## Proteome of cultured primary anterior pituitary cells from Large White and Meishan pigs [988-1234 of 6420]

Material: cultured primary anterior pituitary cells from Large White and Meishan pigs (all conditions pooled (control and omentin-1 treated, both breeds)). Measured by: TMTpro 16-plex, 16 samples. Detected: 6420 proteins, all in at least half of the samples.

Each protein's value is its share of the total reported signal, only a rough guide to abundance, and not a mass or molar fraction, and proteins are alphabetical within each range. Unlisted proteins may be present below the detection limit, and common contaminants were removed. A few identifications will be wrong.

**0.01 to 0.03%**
A0A4X1SYQ3 (EF-hand domain-containing protein); ABCE1 (ATP binding cassette subfamily E member 1) [A0A5K1V8K4]; ABR (Active breakpoint cluster region-related protein) [A0A287BT99]; ACADS (Short-chain specific acyl-CoA dehydrogenase, mitochondrial) [P79273]; ACSL4 (long-chain-fatty-acid--CoA ligase) [A0A287BK93]; ADD3 (Adducin 3) [A0A4X1TEQ8]; AGR2 (Anterior gradient 2, protein disulphide isomerase family member) [A0A480JTN7]; AHSA1 (Activator of HSP90 ATPase activity 1) [A0A4X1T4G7]; ALDH1A2 (Retinal dehydrogenase 2) [I3LK62].
ARFGEF1 (ADP ribosylation factor guanine nucleotide exchange factor 1) [K7GSM4]; ARHGEF1 (Rho guanine nucleotide exchange factor 1) [A0A287AJS0]; ARHGEF2 (Rho guanine nucleotide exchange factor 2) [B2DCZ9]; ARL8A (ADP ribosylation factor like GTPase 8A) [A0A287A2L0]; ATP2B1 (Plasma membrane calcium-transporting ATPase 1) [P23220]; AUH (AU RNA binding methylglutaconyl-CoA hydratase) [F1RN10]; BAX (BCL2 associated X, apoptosis regulator) [A0A286ZTT0]; BCLAF1 (BCL2 associated transcription factor 1) [A0A286ZMT9]; BCS1L (Mitochondrial chaperone BCS1) [A0A287AKM3].
BDH1 (D-beta-hydroxybutyrate dehydrogenase, mitochondrial) [F1SQX8]; BIN1 (Bridging integrator 1) [A0A287AVP0]; CAB39 (Calcium-binding protein 39) [F1SMX5]; CACYBP (Calcyclin-binding protein) [F1S710]; CANT1 (Calcium activated nucleotidase 1) [A0A287BS07]; CAPNS1 (Calpain small subunit 1) [P04574]; CARMIL1 (Capping protein regulator and myosin 1 linker 1) [A0A480IRX4]; CAVIN1 (Caveolae associated protein 1) [A0A286ZZ97]; CCDC6 (Coiled-coil domain containing 6) [F1RG04].
CD151 (Tetraspanin) [F1RYZ1]; CD44 (CD44 antigen) [F1SGT4]; CD63 (Tetraspanin) [F1SPK8]; CDC37 (Hsp90 co-chaperone Cdc37) [Q684M6]; CDC42 (Cell division control protein 42 homolog) [Q007T2]; CHD4 (DNA helicase) [F1SLR5]; CHMP4B (Charged multivesicular body protein 4B) [A0A4X1T3F8]; CHPF (Hexosyltransferase) [I3LGX9]; CHPF2 (Hexosyltransferase) [F1SSM9].
CLYBL (Citramalyl-CoA lyase) [A0A287ABH0]; CNP (2,3-cyclic-nucleotide 3-phosphodiesterase) [A0A287A9L8]; COA3 (Cytochrome c oxidase assembly factor 3) [A0A8W4FMM4]; COL3A1 (Collagen type III alpha 1 chain) [A0A286ZQ85]; CORO1C (Coronin) [F1RGA9]; COX15 (Cytochrome c oxidase assembly homolog COX15) [F1S8W1]; COX5B (Cytochrome c oxidase subunit 5B, mitochondrial) [Q5S3G4]; CPQ (Carboxypeptidase Q) [A0A287BIP6]; CRYBG1 (Beta/gamma crystallin domain-containing protein 1 isoform X1) [A0A5G2QWA5].
CSE1L (Exportin-2) [I3LPP4]; CUL3 (Cullin 3) [A0A8W4FJX5]; CYP51A1 (Lanosterol 14-alpha demethylase) [O46420]; DAAM1 (Dishevelled associated activator of morphosis 1) [A0A287A7V4]; DAG1 (Dystroglycan 1) [Q29243]; DBNL (Drebrin like) [F1ST81]; DCTN2 (Dynactin subunit 2) [A0A5G2QD80]; DDX17 (RNA helicase) [F1SKQ0]; DDX6 (RNA helicase) [F1SAJ5].
DIP2B (Disco interacting B) [A0A5G2Q7V8]; DKC1 (Dyskerin pseudouridine synthase 1) [F1RZ24]; DLG1 (Discs large MAGUK scaffold protein 1) [A0A287BTJ2]; DNAJA1 (DnaJ homolog subfamily A member 1) [F1SE73]; DNAJA3 (DnaJ heat shock protein family (Hsp40) member A3) [A0A287AJ91]; DNAJB1 (DnaJ heat shock protein family (Hsp40) member B1) [A0A4X1V5G4]; DPP3 (Dipeptidyl peptidase 3) [F1RU52]; EIF2S2 (Eukaryotic translation initiation factor 2 subunit 2) [A0A4X1T4S6]; EIF3D (Eukaryotic translation initiation factor 3 subunit D) [A0A4X1U4W6].
EIF5 (Eukaryotic translation initiation factor 5) [A0A287A7Q7]; ELAPOR1 (Endosome-lysosome associated apoptosis and autophagy regulator 1) [F1S5Z2]; ELAVL1 (ELAV-like protein) [D3K5N7]; ENAH (ENAH actin regulator) [A0A287AF78]; ENG (Endoglin) [P37176]; EPB41L3 (Erythrocyte membrane protein band 4.1 like 3) [A0A287APA5]; EPS15 (Epidermal growth factor receptor pathway substrate 15) [A0A5G2QFX7]; ERC1 (ELKS/RAB6-interacting/CAST family member 1) [A0A287BQP9]; ESYT2 (Extended synaptotagmin 2) [A0A5G2RL17].
ETF1 (Eukaryotic peptide chain release factor subunit 1) [F2Z505]; EVPL (Envoplakin) [F1RW07]; FDXR (NADPH:adrenodoxin oxidoreductase, mitochondrial) [A0A287ASY8]; FECH (Ferrochelatase) [A0A287B3T2]; FKBP5 (peptidylprolyl isomerase) [A0A8W4FCG7]; FOLH1 (Glutamate carboxypeptidase 2) [O77564]; FUBP1 (Far upstream element binding protein 1) [F1S9S9]; GATD3 (Glutamine amidotransferase class 1 domain containing 3) [A0A287ANM8]; GBA1 (Lysosomal acid glucosylceramidase) [Q70KH2].
GGTA1 (N-acetyllactosaminide alpha-1,3-galactosyltransferase) [P50127]; GLB1 (Beta-galactosidase) [I3LGI9]; GLCE (heparosan-N-sulfate-glucuronate 5-epimerase) [A0A4X1T674]; GNAI1 (Guanine nucleotide-binding protein G(i) subunit alpha-1) [A0A480UI36]; GNAQ (Guanine nucleotide-binding protein G(q) subunit alpha) [Q2PKF4]; GNPTAB (N-acetylglucosamine-1-phosphate transferase subunits alpha and beta) [I3LCF5]; GNS (N-acetylglucosamine-6-sulfatase) [A0A287A524]; GORASP2 (Golgi reassembly stacking protein 2) [A0A5G2QDE7]; GSN (Gelsolin) [P20305].
GSR (Glutathione reductase) [F1RX66]; GSTK1 (Glutathione S-transferase kappa) [F1SRV4]; GTF2I (General transcription factor II-I isoform 1) [F1RJL2]; GUSB (Beta-glucuronidase) [Q4FAT7]; H2AC6 (Histone H2A) [A0A480SJY5]; HEXA (Beta-hexosaminidase) [A0A287A7V3]; HEXB (Beta-hexosaminidase subunit beta) [Q29548]; HM13 (Histocompatibility minor 13) [A0A287AIQ7]; HMGCL (hydroxymethylglutaryl-CoA lyase) [A0A8W4FGD5].
HMGCS1 (Hydroxymethylglutaryl-CoA synthase) [F1SMG8]; HNRNPA3 (RRM domain-containing protein) [F2Z5B4]; HNRNPD (Heterogeneous nuclear ribonucleoprotein D0 isoform a) [F1RVC9]; HNRNPH2 (Heterogeneous nuclear ribonucleoprotein H2) [A0A287A9H4]; HOOK3 (Hook microtubule tethering protein 3) [A0A480K3A8]; IKBIP (IKBKB interacting protein) [A0A287AQU0]; IL6ST (Interleukin 6 cytokine family signal transducer) [A0A4X1SIN4]; ILVBL (2-hydroxyacyl-CoA lyase 2) [F1SAN6]; IPO7 (Importin 7) [A0A4X1ST54].
ITGA1 (Integrin subunit alpha 1) [A0A5G2R836]; ITGB3 (Integrin beta) [Q95JH1]; IVD (Isovaleryl-CoA dehydrogenase, mitochondrial) [A0A8D0UIS6]; JAK1 (Tyrosine-protein kinase) [A0A286ZLI2]; KIDINS220 (Kinase D interacting substrate 220) [A0A287BF82]; KIF23 (Kinesin-like protein) [F1SIT8]; KNTC1 (Kinetochore associated 1) [A0A287AML8]; LARS2 (leucine--tRNA ligase) [A0A5G2R8T0]; LASP1 (LIM and SH3 domain protein 1) [M3VJZ7].
LUZP1 (Leucine zipper protein 1) [I3LNF8]; LY75 (Lymphocyte antigen 75) [I3L5Y3]; MARS1 (Methionine--tRNA ligase, cytoplasmic) [I3LCC2]; MCM5 (DNA replication licensing factor MCM5) [A0A5G2QHF3]; MIPEP (Mitochondrial intermediate peptidase) [A0A5G2RCT6]; MLYCD (Malonyl-CoA decarboxylase) [D2D0E6]; MMAA (Metabolism of cobalamin associated A) [F1RS52]; MOV10 (RNA helicase) [F1SBP9]; MRPL1 (Large ribosomal subunit protein uL1m) [A0A8W4FN44].
MRPL22 (Large ribosomal subunit protein uL22m) [A0A4X1TXR4]; MRPL45 (Large ribosomal subunit protein mL45) [I3LGM5]; MRPS26 (Small ribosomal subunit protein mS26) [F1S8A5]; MRPS27 (Mitochondrial ribosomal protein S27) [A0A8W4FMK2]; MRPS30 (39S ribosomal protein S30, mitochondrial) [A0A480QIM3]; MRPS7 (Small ribosomal subunit protein uS7m) [A0A286ZJ25]; MTPAP (Mitochondrial poly(A) polymerase) [A0A8D1HJ06]; MYO5A (Myosin VA) [F1RZD2]; NDUFA5 (NADH dehydrogenase [ubiquinone] 1 alpha subcomplex subunit 5) [A0A287BAW0].
NDUFAF1 (Complex I intermediate-associated protein 30, mitochondrial) [A0A8D1DNI9]; NDUFB5 (NADH dehydrogenase [ubiquinone] 1 beta subcomplex subunit 5, mitochondrial) [F1SGC6]; NDUFB7 (NADH dehydrogenase [ubiquinone] 1 beta subcomplex subunit 7) [F1SCH1]; NEDD4L (HECT-type E3 ubiquitin transferase) [A0A5G2R0L1]; NID1 (Nidogen 1) [A0A287BMX9]; NOTCH2 (Neurogenic locus notch homolog protein 2 isoform 1 preproprotein) [F1SB08]; NPC1 (NPC intracellular cholesterol transporter 1) [P56941]; NSUN2 (tRNA (cytosine(34)-C(5))-methyltransferase) [A0A5G2QSP5]; NT5DC3 (5-nucleotidase domain containing 3) [A0A5G2QAX4].
NUP205 (Nucleoporin 205) [A0A287BQ98]; NUP93 (Nuclear pore complex protein Nup93) [A0A480PGC6]; OLA1 (Obg-like ATPase 1) [A0A5G2RAQ9]; P4HA2 (procollagen-proline 4-dioxygenase) [I3L769]; PAM (Peptidylglycine alpha-amidating monooxygenase) [A0A287A5G2]; PAPSS2 (3-phosphoadenosine 5-phosphosulfate synthase 2) [A0A8W4FHX2]; PCMT1 (Protein-L-isoaspartate(D-aspartate) O-methyltransferase) [P80895]; PDK1 (Protein-serine/threonine kinase) [F1S069]; PGAP1 (GPI inositol-deacylase) [I3LKB2].
PGM2 (Phosphoglucomutase 2) [F1S4K7]; PGRMC2 (Progesterone receptor membrane component 2) [A0A8W4FA00]; PHLDB2 (Pleckstrin homology like domain family B member 2) [I3LQP2]; PI4KA (1-phosphatidylinositol 4-kinase) [A0A286ZXT3]; PIGT (Phosphatidylinositol glycan anchor biosynthesis class T) [A0A5G2R301]; PKP2 (Plakophilin 2) [A0A5G2R2I1]; PLEKHG3 (Pleckstrin homology and RhoGEF domain containing G3) [I3L5H9]; PLGRKT (Plasminogen receptor with a C-terminal lysine) [A0A4X1W778]; PNP (Purine nucleoside phosphorylase) [A0A8D1R1E7].
PNPLA8 (Calcium-independent phospholipase A2-gamma isoform 1) [F1SAE7]; POMC (Pro-opiomelanocortin) [P01192]; PRDX3 (Thioredoxin-dependent peroxide reductase, mitochondrial) [F1S418]; PRDX4 (thioredoxin-dependent peroxiredoxin) [F1SQ01]; PSMD6 (26S proteasome non-ATPase regulatory subunit 6) [F1SGF1]; PTPRK (protein-tyrosine-phosphatase) [A0A287AEP8]; PYCR2 (Pyrroline-5-carboxylate reductase) [F1S8R2]; RAB10 (Ras-related protein Rab-10) [A0A4X1TSZ3]; RAB11FIP1 (Uncharacterized protein) [F1RZJ0].
RAB18 (Ras-related protein Rab-18) [I3LC07]; RAC1 (Ras-related C3 botulinum toxin substrate 1) [A0A8W4FI56]; RAN (GTP-binding nuclear protein Ran) [F1RFQ7]; RANBP1 (RAN binding protein 1) [A0A287BA60]; RARS2 (Probable arginine--tRNA ligase, mitochondrial) [A0A8D0NN87]; RBM14 (RNA binding motif protein 14) [A0A287B401]; RETSAT (All-trans-retinol 13,14-reductase) [F1SVB2]; RNPEP (Aminopeptidase B isoform a) [A0A287AM26]; RPA1 (Replication protein A subunit) [A0A5G2QMX3].
RPL13A (Large ribosomal subunit protein uL13) [Q95307]; RPL17 (Large ribosomal subunit protein uL22) [A0A287B386]; RPL23 (Large ribosomal subunit protein uL14) [P62831]; RPL23A (Ribosomal protein L23a) [A0A286ZL51]; RPL7 (Large ribosomal subunit protein uL30) [A0A8W4FHN2]; RPL9 (Large ribosomal subunit protein uL6) [I3LP78]; RPS4X (40S ribosomal protein S4) [A0A287B771]; RPS6 (40S ribosomal protein S6) [F2Z5Q6]; RPS7 (40S ribosomal protein S7) [A0A287A9Y6].
RTF1 (RTF1 homolog, Paf1/RNA polymerase II complex component) [A0A5G2RBY6]; SAE1 (SUMO1 activating enzyme subunit 1) [F1RM03]; SARS1 (serine--tRNA ligase) [F1S5Z3]; SEC11A (Signal peptidase complex catalytic subunit SEC11) [A0A4X1UK39]; SEC22B (Vesicle-trafficking protein SEC22b) [A0A8D0RJA4]; SEMA7A (Semaphorin 7A (John Milton Hagen blood group)) [A0A8W4FHQ7]; SEPTIN9 (Septin 9) [A0A5G2R9R9]; SF3A1 (Splicing factor 3a subunit 1) [A0A287ACP7]; SGPL1 (sphinganine-1-phosphate aldolase) [A0A287BEZ7].
SKP1 (S-phase kinase-associated protein 1) [A0A287ARU4]; SLC12A4 (K-Cl cotransporter) [O18887]; SLC16A1 (Monocarboxylate transporter 1) [A0A4X1T6L4]; SLC30A9 (Proton-coupled zinc antiporter SLC30A9, mitochondrial) [B5U335]; SMARCA5 (SWI/SNF related, matrix associated, actin dependent regulator of chromatin, subfamily a, member 5) [A0A4X1VHH1]; SNRPD2 (Small nuclear ribonucleoprotein Sm D2) [A0A8D1FPW3]; SNX1 (Sorting nexin-1) [A0A480LB97]; SOD2 (Superoxide dismutase [Mn], mitochondrial) [P28768]; SPAG9 (C-Jun-amino-terminal kinase-interacting protein 4 isoform 1) [A0A287BLH2].
SPTBN2 (Spectrin beta chain) [A0A287B3A4]; SQSTM1 (Sequestosome 1) [A0A287BLE1]; SRRT (Arsenite-resistance protein 2) [I3LI05]; SRSF7 (Serine and arginine rich splicing factor 7) [A0A287ASZ5]; STAT1 (Signal transducer and activator of transcription 1) [Q764M5]; STMN1 (Stathmin) [Q6DUB7]; SUGT1 (SGT1 homolog, MIS12 kinetochore complex assembly cochaperone) [A0A4X1V9C5]; TAMM41 (Phosphatidate cytidylyltransferase, mitochondrial) [F1SQA3]; TAPBP (Tapasin) [A0A8D1NLX3].
TARS2 (threonine--tRNA ligase) [A0A480WLU7]; TES (Testin) [Q2QLE3]; TGFBI (Transforming growth factor-beta-induced protein ig-h3) [F1RHA7]; TGM2 (Protein-glutamine gamma-glutamyltransferase 2) [A0A8D1Z1H8]; TIMM50 (Mitochondrial import inner membrane translocase subunit TIM50) [A0A480LC98]; TLN2 (Talin 2) [A0A287B272]; TMED7 (Transmembrane emp24 domain-containing protein 7) [A0A286ZPD7]; TMEM214 (Transmembrane protein 214) [A0A8W4F8S4]; TMX1 (Thioredoxin related transmembrane protein 1) [A0A286ZVL1].
TPM3 (Tropomyosin alpha-3 chain) [A1XQV4]; TRIP10 (Cdc42-interacting protein 4 isoform 1) [I3LAS2]; TRNT1 (tRNA nucleotidyl transferase 1) [F1SFL7]; TST (Sulfurtransferase) [A0A287BPT5]; TXNDC5 (Thioredoxin domain containing 5) [A0A287ARZ1]; U2AF2 (Splicing factor U2AF subunit) [A0A481APG3]; UBAP2L (Ubiquitin associated protein 2 like) [I3LQ83]; UFSP2 (Ufm1-specific protease 2) [F1RZQ3]; UGDH (UDP-glucose 6-dehydrogenase) [I3LIM2].
UQCRH (Cytochrome b-c1 complex subunit 6) [F1S3W0]; USP14 (Ubiquitin carboxyl-terminal hydrolase) [I3LIN5]; USP5 (ubiquitinyl hydrolase 1) [A0A5G2QPU0]; USP7 (Ubiquitin carboxyl-terminal hydrolase 7) [F1RKZ6]; VASP (Vasodilator-stimulated phosphoprotein) [A0A481C371]; VGF (VGF nerve growth factor inducible) [A0A287B049]; VPS35 (Vacuolar protein sorting-associated protein 35) [A0A5G2R4Q7]; VPS4B (Vacuolar protein sorting 4 homolog B) [A0A287BA12]; WARS1 (Tryptophan--tRNA ligase, cytoplasmic) [K9IVV5].
WASF2 (Wiskott-Aldrich syndrome protein family member) [A0A5K1VSC0]; YES1 (Tyrosine-protein kinase) [A0A287BQX1]; YWHAQ (14-3-3 protein theta) [A0A5G2QZA1]; ZMPSTE24 (CAAX prenyl protease) [I3LR30].